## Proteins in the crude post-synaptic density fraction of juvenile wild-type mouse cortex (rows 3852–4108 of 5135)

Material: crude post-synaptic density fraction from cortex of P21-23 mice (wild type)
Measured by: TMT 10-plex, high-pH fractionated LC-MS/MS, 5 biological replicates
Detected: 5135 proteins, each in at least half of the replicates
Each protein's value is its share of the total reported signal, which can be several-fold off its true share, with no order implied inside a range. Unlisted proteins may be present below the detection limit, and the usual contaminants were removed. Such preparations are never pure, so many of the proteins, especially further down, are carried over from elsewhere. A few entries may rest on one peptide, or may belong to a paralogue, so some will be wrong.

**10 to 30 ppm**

| gene | usual location |
| --- | --- |
| Abcg1 | endoplasmic reticulum and Golgi |
| Abhd17c | recycling endosome membrane and cell projection |
| Abhd3 | membrane |
| Acad10 |  |
| Acyp1 |  |
| Adarb1 | nucleus and nucleolus |
| Aldh3b1 | cell membrane |
| Ankh | cell membrane |
| Ano3 | cell membrane |
| Aplp2 | cell membrane and nucleus |
| Apoa1 | secreted |
| Arf6 | cytoplasm and cytosol |
| Arhgap31 | cell projection and lamellipodium |
| Arih2 | nucleus and cytoplasm |
| Arpp19 | cytoplasm |
| Atic | cytoplasm and cytosol |
| Atp1b3 | apical cell membrane and basolateral cell membrane |
| Atp6v0a2 | cell membrane and endosome membrane |
| Atxn1 | cytoplasm and nucleus |
| Azi2 | cytoplasm |
| Bckdhb | mitochondrion |
| Bckdk | mitochondrion |
| Bclaf1 | cytoplasm and nucleus |
| Bphl | mitochondrion |
| Bzw2 | cytoplasm |
| Cadm4 | membrane |
| Ccser1 |  |
| Cdk2ap2 | cytoplasm and nucleus |
| Celf1 | nucleus and cytoplasm |
| Celsr3 | cell membrane |
| Cfap20 | nucleus and cytoplasm |
| Cggbp1 | nucleus |
| Chd8 | nucleus |
| Chmp1b1 | cytoplasm and cytosol |
| Cisd2 | endoplasmic reticulum and mitochondrion |
| Clcn7 | lysosome |
| Clock | nucleus and cytoplasm |
| Cmpk2 | mitochondrion |
| Cmtm4 | membrane |
| Cog3 | Golgi |
| Cope | cytoplasm and Golgi |
| Cplx2 | cytoplasm and cytosol |
| Cpsf7 | nucleus and cytoplasm |
| Cstf1 | nucleus |
| Cyria | membrane |
| Dact2 |  |
| Dcaf7 | cytoplasm and nucleus |
| Ddhd2 | cytoplasm and cytosol |
| Ddx24 | cytoplasm and nucleus |
| Dennd11 |  |
| Dennd5a | Golgi |
| Dennd5b | membrane |
| Denr | cytoplasm |
| Deptor | lysosome |
| Dkc1 | nucleus and nucleolus |
| Dock2 | endomembrane system and cytoplasm |
| Eftud2 | nucleus |
| Ehhadh | peroxisome |
| Epb42 | cell membrane and cytoplasm |
| Epdr1 | lysosome and secreted |
| Epg5 | cytoplasm and perinuclear region |
| Epha8 | cell membrane and cell projection |
| Eral1 | mitochondrion |
| Evi5 | nucleus and cytoplasm |
| Fam169a | nucleus |
| Fdft1 | endoplasmic reticulum |
| Fgd4 | cytoplasm and cytoskeleton |
| Flnb | cytoplasm and cell cortex |
| Flrt1 | cell membrane and endoplasmic reticulum |
| Fn3k |  |
| Frzb | secreted |
| Ftsj3 | nucleus and nucleolus |
| Gabrb1 | postsynaptic cell membrane and cell membrane |
| Gda |  |
| Gfpt1 |  |
| Gmppb | cytoplasm |
| Gnai2 | cytoplasm and cytoskeleton |
| Grm8 | cell membrane |
| Gstt1 | cytoplasm and nucleus |
| Gstz1 | cytoplasm |
| Gtpbp2 |  |
| Gtpbp6 |  |
| Gtpbp8 |  |
| Hck | cytoplasmic vesicle and secretory vesicle |
| Hcn4 | cell membrane |
| Hectd3 | cytoplasm and perinuclear region |
| Helz | nucleus |
| Hint3 | cytoplasm and nucleus |
| Hmgcr | endoplasmic reticulum and peroxisome |
| Hsbp1 | nucleus |
| Ift122 | cell projection and cilium |
| Igf2r | Golgi and endosome membrane |
| Itga3 | cell membrane and cell projection |
| Kcnc2 | cell membrane and membrane |
| Kcnj11 | membrane |
| Kcnq2 | cell membrane |
| Kdm1a | nucleus and chromosome |
| Kiaa0319l | cytoplasmic granule membrane and Golgi |
| Klhl3 | cytoplasm and cytosol |
| Ldhd | mitochondrion |
| Lipt1 | mitochondrion |
| Lmnb2 | nucleus |
| Lpp | nucleus and cytoplasm |
| Lrfn4 | membrane |
| Lrrc24 | membrane |
| Lsm8 | nucleus |
| Map2k3 |  |
| Map4k2 | cytoplasm and basolateral cell membrane |
| Marchf5 | mitochondrion and endoplasmic reticulum |
| Marf1 | peroxisome |
| Mast2 | membrane and cytoplasm |
| Med17 | nucleus |
| Miga2 | mitochondrion |
| Mindy1 |  |
| Mpv17 | mitochondrion |
| Mrpl14 | mitochondrion |
| Mrpl30 | mitochondrion |
| Mrpl47 | mitochondrion |
| Mrps34 | mitochondrion |
| Msto1 | mitochondrion and cytoplasm |
| Mta3 | nucleus and cytoplasm |
| Mtap | cytoplasm and nucleus |
| Mto1 | mitochondrion |
| Myrip | cytoplasm and perinuclear region |
| Nckap5l | cytoplasm and cytoskeleton |
| Ncoa5 | nucleus |
| Nek4 | cytoplasm and cell projection |
| Nif3l1 | cytoplasm and nucleus |
| Nme7 | cytoplasm and cytoskeleton |
| Nmt2 | cytoplasm and membrane |
| Nop16 | nucleus and nucleolus |
| Nphp4 | cytoplasm and cytoskeleton |
| Nrsn1 | membrane and cell projection |
| Ntpcr |  |
| Nudt5 | nucleus |
| Nup98 | nucleus and nuclear pore complex |
| Obi1 | chromosome |
| Ogfr | cytoplasm and nucleus |
| Oplah | cytoplasm and cytosol |
| Osbpl3 | endoplasmic reticulum and cytoplasm |
| Oscp1 | basal cell membrane |
| Osgep | cytoplasm and nucleus |
| Otud6b |  |
| P33monox | cytoplasm |
| Paip1 | cytoplasm |
| Pak1ip1 | nucleus and nucleolus |
| Pan3 | cytoplasm and p-body |
| Patl1 | cytoplasm and p-body |
| Pde12 | mitochondrion |
| Pde7b |  |
| Peli1 | chromosome |
| Pfkfb2 |  |
| Pid1 | cytoplasm |
| Pigo | endoplasmic reticulum |
| Plat | secreted and extracellular space |
| Plcd1 |  |
| Plekhb1 | membrane and cytoplasm |
| Pnkp | nucleus |
| Polr2e | nucleus and nucleolus |
| Polrmt | mitochondrion |
| Pon2 | membrane |
| Porcn | endoplasmic reticulum |
| Ppcs |  |
| Ppil2 | nucleus |
| Ppp2r5b | cytoplasm |
| Prkag1 |  |
| Psmb3 | cytoplasm and nucleus |
| Psmg1 | cytoplasm and endoplasmic reticulum |
| Ptpdc1 |  |
| Ptpn2 | endoplasmic reticulum and nucleus |
| Q80X32 |  |
| Rab9a | cell membrane and endoplasmic reticulum |
| Raly | nucleus |
| Ranbp10 | cytoplasm and nucleus |
| Ranbp3 | cytoplasm and nucleus |
| Rap2a | midbody and cell projection |
| Rbsn | cell membrane and early endosome membrane |
| Rgs7bp | nucleus and cytoplasm |
| Rhou | cell membrane and Golgi |
| Riok3 | cytoplasm |
| Rpap1 | nucleus |
| Rps28 | cytoplasm and cytosol |
| Rps6ka5 | nucleus |
| S100a11 | cytoplasm and nucleus |
| Samhd1 | nucleus and chromosome |
| Satb1 | nucleus and pml body |
| Scrn1 | cytoplasm |
| Secisbp2l |  |
| Serhl | cytoplasm and perinuclear region |
| Setd7 | nucleus and chromosome |
| Sfxn4 | mitochondrion |
| Sh3bgrl | cytoplasm and cytosol |
| Sidt1 | membrane |
| Sirt3 | mitochondrion and cytoplasm |
| Slc12a9 | cell membrane and lysosome |
| Slc20a2 | cell membrane and apical cell membrane |
| Slc25a13 | mitochondrion |
| Slc25a15 | mitochondrion |
| Slc25a35 | mitochondrion |
| Slc39a10 | cell membrane and apical cell membrane |
| Slc8a3 | cell membrane and perikaryon |
| Slc9a7 | Golgi and recycling endosome membrane |
| Slitrk2 | membrane and cell membrane |
| Snrnp70 | nucleus and nucleoplasm |
| Snx17 | cytoplasm and early endosome |
| Sowahb |  |
| Spcs3 | endoplasmic reticulum |
| Spock3 | secreted and extracellular space |
| Srsf2 | nucleus and nucleoplasm |
| Sstr2 | cell membrane and cytoplasm |
| St8sia3 | Golgi |
| Stat1 | cytoplasm and nucleus |
| Stt3a | endoplasmic reticulum |
| Stum | membrane |
| Synpo2 | nucleus and cytoplasm |
| Synpr | cytoplasmic vesicle and secretory vesicle |
| Syt10 | cytoplasmic vesicle and secretory vesicle membrane |
| Tax1bp1 | cytoplasm and mitochondrion |
| Tbkbp1 |  |
| Timm8b | mitochondrion |
| Tlcd4 | membrane |
| Tle4 | nucleus |
| Tmem120a | cell membrane and nucleus |
| Tmem229a | membrane |
| Tmem237 | membrane and cell projection |
| Tmem245 | membrane |
| Tmsb4x | cytoplasm and cytoskeleton |
| Tnfaip8 | cytoplasm |
| Tpst1 | Golgi |
| Triobp | nucleus and cytoplasm |
| Trmt2a | cytoplasm and cytosol |
| Trpm7 | cell membrane and cytoplasmic vesicle membrane |
| Tsc22d4 | nucleus and cytoplasm |
| Tspoap1 | cytoplasm and mitochondrion |
| Ttc19 | mitochondrion |
| Ttc4 | nucleus and nucleoplasm |
| Ttll7 | cell projection and cilium |
| Uaca | nucleus and cytoplasm |
| Ubap2 | nucleus and chromosome |
| Ube2e3 | nucleus and cytoplasm |
| Ube2ql1 | nucleus |
| Ube2z | cytoplasm and nucleus |
| Ublcp1 | nucleus |
| Ubr2 | nucleus and chromosome |
| Ubxn1 | cytoplasm |
| Ubxn4 | endoplasmic reticulum and nucleus |
| Uck1 |  |
| Ufd1 | nucleus and cytoplasm |
| Unc5c | cell membrane and cell surface |
| Uqcrh | mitochondrion |
| Vstm2a | secreted |
| Washc2 | early endosome membrane and cell membrane |
| Wwox | cytoplasm and nucleus |
| Yif1b | endoplasmic reticulum and Golgi |
| Yipf4 | Golgi |
| Zcchc24 |  |
| Zfp37 | nucleus |